Thioredoxin domain-containing protein (GLYMA_06G215100), Glycine max [A0A0R0JK73]

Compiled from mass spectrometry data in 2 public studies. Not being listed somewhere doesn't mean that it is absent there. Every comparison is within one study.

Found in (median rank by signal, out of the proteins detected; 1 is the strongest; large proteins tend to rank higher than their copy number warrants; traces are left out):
* leaf (Glycine max with Tetranychus urticae) [no. 450 of 840 (1 study)]
* leaf [no. 510 of 850 (1 study)]
* tempeh (microbial community with Glycine max) [no. 720 of 1100 (1 study)]